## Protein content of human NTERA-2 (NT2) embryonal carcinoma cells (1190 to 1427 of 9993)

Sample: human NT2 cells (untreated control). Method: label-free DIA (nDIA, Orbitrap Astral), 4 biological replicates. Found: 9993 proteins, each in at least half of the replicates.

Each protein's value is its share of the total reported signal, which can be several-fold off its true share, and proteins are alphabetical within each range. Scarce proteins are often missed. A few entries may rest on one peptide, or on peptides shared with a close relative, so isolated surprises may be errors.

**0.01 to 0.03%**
Symbol	Description
ACO2	Aconitate hydratase, mitochondrial
ACTL6A	Actin-like protein 6A
ACTR3B	Actin-related protein 3B
ADAR	Double-stranded RNA-specific adenosine deaminase
ADD1	Alpha-adducin
ADRM1	Proteasomal ubiquitin receptor ADRM1
AK1	Adenylate kinase isoenzyme 1
ANXA13	Annexin A13
AP1G1	AP-1 complex subunit gamma-1
AP3D1	AP-3 complex subunit delta-1
ARF6	ADP-ribosylation factor 6
ARPC1B	Actin-related protein 2/3 complex subunit 1B
ATF1	Cyclic AMP-dependent transcription factor ATF-1
ATG3	Ubiquitin-like-conjugating enzyme ATG3
ATOX1	Copper transport protein ATOX1
ATP5PF	ATP synthase peripheral stalk subunit F6, mitochondrial
ATP6V1B2	V-type proton ATPase subunit B, brain isoform
ATP6V1E1	V-type proton ATPase subunit E 1
BAG2	BAG family molecular chaperone regulator 2
BCCIP	BRCA2 and CDKN1A-interacting protein
BYSL	Bystin
CAB39	Calcium-binding protein 39
CD2AP	CD2-associated protein
CDC5L	Cell division cycle 5-like protein
CDC73	Parafibromin
CELF1	CUGBP Elav-like family member 1
CHCHD1	Small ribosomal subunit protein mS37
CHD3	Chromodomain-helicase-DNA-binding protein 3
CIAPIN1	Anamorsin
CLPX	ATP-dependent clpX-like chaperone, mitochondrial
CNOT1	CCR4-NOT transcription complex subunit 1
CNPY2	Protein canopy homolog 2
COPS4	COP9 signalosome complex subunit 4
COPS6	COP9 signalosome complex subunit 6
CPOX	Oxygen-dependent coproporphyrinogen-III oxidase, mitochondrial
CPSF3	Cleavage and polyadenylation specificity factor subunit 3
CPSF7	Cleavage and polyadenylation specificity factor subunit 7
CRMP1	Dihydropyrimidinase-related protein 1
CSTF2	Cleavage stimulation factor subunit 2
CTNNB1	Catenin beta-1
CTSB	Cathepsin B
CTSC	Dipeptidyl peptidase 1
CUL3	Cullin-3
CYC1	Cytochrome c1, heme protein, mitochondrial
CYFIP1	Cytoplasmic FMR1-interacting protein 1
DARS2	Aspartate--tRNA ligase, mitochondrial
DAZAP1	DAZ-associated protein 1
DLAT	Dihydrolipoyllysine-residue acetyltransferase component of pyruvate dehydrogenase complex, mitochondrial
DNAJB11	DnaJ homolog subfamily B member 11
DNM3	Dynamin-3
DPP3	Dipeptidyl peptidase 3
DUSP23	Dual specificity protein phosphatase 23
DYNC1I2	Cytoplasmic dynein 1 intermediate chain 2
DYNC1LI1	Cytoplasmic dynein 1 light intermediate chain 1
ECH1	Delta(3,5)-Delta(2,4)-dienoyl-CoA isomerase, mitochondrial
ECI1	Enoyl-CoA delta isomerase 1, mitochondrial
ECPAS	Proteasome adapter and scaffold protein ECM29
EHD3	EH domain-containing protein 3
EHD4	EH domain-containing protein 4
EIF2A	Eukaryotic translation initiation factor 2A
EIF2AK2	Interferon-induced, double-stranded RNA-activated protein kinase
EIF2B1	Translation initiation factor eIF2B subunit alpha
EIF4E	Eukaryotic translation initiation factor 4E
ELAC2	Zinc phosphodiesterase ELAC protein 2
EML4	Echinoderm microtubule-associated protein-like 4
ENO2	Gamma-enolase
ETFB	Electron transfer flavoprotein subunit beta
EXOSC6	Exosome complex component MTR3
FADS2	Acyl-CoA 6-desaturase
FAM98B	Protein FAM98B
FAR1	Fatty acyl-CoA reductase 1
FLII	Protein flightless-1 homolog
GDI1	Rab GDP dissociation inhibitor alpha
GFPT2	Glutamine--fructose-6-phosphate aminotransferase [isomerizing] 2
GOT1	Aspartate aminotransferase, cytoplasmic
GPD2	Glycerol-3-phosphate dehydrogenase, mitochondrial
GPS1	COP9 signalosome complex subunit 1
GPX1	Glutathione peroxidase 1
GPX8	Probable glutathione peroxidase 8
GRPEL1	GrpE protein homolog 1, mitochondrial
GSKIP	GSK3B-interacting protein
HACD3	Very-long-chain (3R)-3-hydroxyacyl-CoA dehydratase 3
HIBADH	3-hydroxyisobutyrate dehydrogenase, mitochondrial
HK2	Hexokinase-2
HSPA14	Heat shock 70 kDa protein 14
HTT	Huntingtin
HUWE1	E3 ubiquitin-protein ligase HUWE1
IPO4	Importin-4
KIF5B	Kinesin-1 heavy chain
KIF5C	Kinesin heavy chain isoform 5C
KLC2	Kinesin light chain 2
KPNA6	Importin subunit alpha-7
KRT13	Keratin, type I cytoskeletal 13
LANCL1	Glutathione S-transferase LANCL1
LETM1	Mitochondrial proton/calcium exchanger protein
LIN7C	Protein lin-7 homolog C
LMAN1	Protein ERGIC-53
LRPAP1	Alpha-2-macroglobulin receptor-associated protein
LSM4	U6 snRNA-associated Sm-like protein LSm4
LSM8	U6 snRNA-associated Sm-like protein LSm8
LSS	Lanosterol synthase
LUC7L	Putative RNA-binding protein Luc7-like 1
MAP4K4	Mitogen-activated protein kinase kinase kinase kinase 4
MAPK1	Mitogen-activated protein kinase 1
MAPK15	Mitogen-activated protein kinase 15
MAT2B	Methionine adenosyltransferase 2 subunit beta
MCTS1	Malignant T-cell-amplified sequence 1
MDN1	Midasin
MPDU1	Mannose-P-dolichol utilization defect 1 protein
MRPL17	Large ribosomal subunit protein bL17m
MRPS2	Small ribosomal subunit protein uS2m
MRPS7	Small ribosomal subunit protein uS7m
MSI2	RNA-binding protein Musashi homolog 2
MTA3	Metastasis-associated protein MTA3
MTREX	Exosome RNA helicase MTR4
MYADM	Myeloid-associated differentiation marker
MYEF2	Myelin expression factor 2
NAA50	N-alpha-acetyltransferase 50
NAE1	NEDD8-activating enzyme E1 regulatory subunit
NAGK	N-acetyl-D-glucosamine kinase
NAXE	NAD(P)H-hydrate epimerase
NDUFA5	NADH dehydrogenase [ubiquinone] 1 alpha subcomplex subunit 5
NDUFB1	NADH dehydrogenase [ubiquinone] 1 beta subcomplex subunit 1
NDUFB11	NADH dehydrogenase [ubiquinone] 1 beta subcomplex subunit 11, mitochondrial
NFYC	Nuclear transcription factor Y subunit gamma
NIBAN2	Protein Niban 2
NLN	Neurolysin, mitochondrial
NOB1	RNA-binding protein NOB1
NOMO2	BOS complex subunit NOMO2
NPLOC4	Nuclear protein localization protein 4 homolog
NQO1	NAD(P)H dehydrogenase [quinone] 1
NSDHL	Sterol-4-alpha-carboxylate 3-dehydrogenase, decarboxylating
NSF	Vesicle-fusing ATPase
NUP133	Nuclear pore complex protein Nup133
NUP153	Nuclear pore complex protein Nup153
NUP205	Nuclear pore complex protein Nup205
OCIAD2	OCIA domain-containing protein 2
PACSIN2	Protein kinase C and casein kinase substrate in neurons protein 2
PAIP1	Polyadenylate-binding protein-interacting protein 1
PAK2	Serine/threonine-protein kinase PAK 2
PAXBP1	PAX3- and PAX7-binding protein 1
PCMT1	Protein-L-isoaspartate(D-aspartate) O-methyltransferase
PDCD6	Programmed cell death protein 6
PDE12	2',5'-phosphodiesterase 12
PEF1	Peflin
PFDN5	Prefoldin subunit 5
PI4KA	Phosphatidylinositol 4-kinase alpha
PLEC	Plectin
PMM2	Phosphomannomutase 2
PMPCB	Mitochondrial-processing peptidase subunit beta
POLA1	DNA polymerase alpha catalytic subunit
POLDIP3	Polymerase delta-interacting protein 3
POLR1D	DNA-directed RNA polymerases I and III subunit RPAC2
POLR2E	DNA-directed RNA polymerases I, II, and III subunit RPABC1
POLR2L	DNA-directed RNA polymerases I, II, and III subunit RPABC5
PPP1R12A	Protein phosphatase 1 regulatory subunit 12A
PPP2R5C	Serine/threonine-protein phosphatase 2A 56 kDa regulatory subunit gamma isoform
PRPF4	U4/U6 small nuclear ribonucleoprotein Prp4
PRPF40A	Pre-mRNA-processing factor 40 homolog A
PSMD5	26S proteasome non-ATPase regulatory subunit 5
PSMG2	Proteasome assembly chaperone 2
PTPN1	Tyrosine-protein phosphatase non-receptor type 1
PUS7	Pseudouridylate synthase 7 homolog
PYCR2	Pyrroline-5-carboxylate reductase 2
PYGM	Glycogen phosphorylase, muscle form
QKI	KH domain-containing RNA-binding protein QKI
RAB13	Ras-related protein Rab-13
RAB21	Ras-related protein Rab-21
RALB	Ras-related protein Ral-B
RANBP6	Ran-binding protein 6
RBM12	RNA-binding protein 12
RCN2	Reticulocalbin-2
RDH11	Retinol dehydrogenase 11
RFC2	Replication factor C subunit 2
RGPD8	RANBP2-like and GRIP domain-containing protein 8
RRBP1	Ribosome-binding protein 1
RRP12	RRP12-like protein
SACM1L	Phosphatidylinositol-3-phosphatase SAC1
SAE1	SUMO-activating enzyme subunit 1
SAP18	Histone deacetylase complex subunit SAP18
SCCPDH	Saccharopine dehydrogenase-like oxidoreductase
SDHB	Succinate dehydrogenase [ubiquinone] iron-sulfur subunit, mitochondrial
SEC24C	Protein transport protein Sec24C
SERPINB9	Serpin B9
SF3A2	Splicing factor 3A subunit 2
SLC25A1	Tricarboxylate transport protein, mitochondrial
SLC25A11	Mitochondrial 2-oxoglutarate/malate carrier protein
SLC25A4	ADP/ATP translocase 1
SLC7A5	Large neutral amino acids transporter small subunit 1
SLIT1	Slit homolog 1 protein
SLTM	SAFB-like transcription modulator
SMARCA4	SWI/SNF-related matrix-associated actin-dependent regulator of chromatin subfamily A member 4
SMC1A	Structural maintenance of chromosomes protein 1A
SMC3	Structural maintenance of chromosomes protein 3
SNRPF	Small nuclear ribonucleoprotein F
SNX1	Sorting nexin-1
SNX27	Sorting nexin-27
SNX5	Sorting nexin-5
SON	Protein SON
SPCS2	Signal peptidase complex subunit 2
SRP68	Signal recognition particle subunit SRP68
SRRM1	Serine/arginine repetitive matrix protein 1
STAT1	Signal transducer and activator of transcription 1-alpha/beta
TAGLN3	Transgelin-3
TBCE	Tubulin-specific chaperone E
TBL3	Transducin beta-like protein 3
TFAM	Transcription factor A, mitochondrial
TFG	Protein TFG
THYN1	Thymocyte nuclear protein 1
TIA1	Cytotoxic granule associated RNA binding protein TIA1
TIAL1	Nucleolysin TIAR
TIMM13	Mitochondrial import inner membrane translocase subunit Tim13
TM9SF2	Transmembrane 9 superfamily member 2
TOMM20	Mitochondrial import receptor subunit TOM20 homolog
TOMM34	Mitochondrial import receptor subunit TOM34
TOR1AIP1	Torsin-1A-interacting protein 1
TP53I3	Quinone oxidoreductase PIG3
TRAPPC3	Trafficking protein particle complex subunit 3
TRIM71	E3 ubiquitin-protein ligase TRIM71
TSNAX	Translin-associated protein X
TTBK1	Tau-tubulin kinase 1
TWF2	Twinfilin-2
UBA3	NEDD8-activating enzyme E1 catalytic subunit
UBE2M	NEDD8-conjugating enzyme Ubc12
UBQLN1	Ubiquilin-1
UBQLN4	Ubiquilin-4
UBR4	E3 ubiquitin-protein ligase UBR4
UCHL3	Ubiquitin carboxyl-terminal hydrolase isozyme L3
UCHL5	Ubiquitin carboxyl-terminal hydrolase isozyme L5
UCK2	Uridine-cytidine kinase 2
UFC1	Ubiquitin-fold modifier-conjugating enzyme 1
USP7	Ubiquitin carboxyl-terminal hydrolase 7
VBP1	Prefoldin subunit 3
VRTN	Vertnin
WDR12	Ribosome biogenesis protein WDR12
WDR43	WD repeat-containing protein 43
WDR77	Methylosome protein WDR77
XRCC1	DNA repair protein XRCC1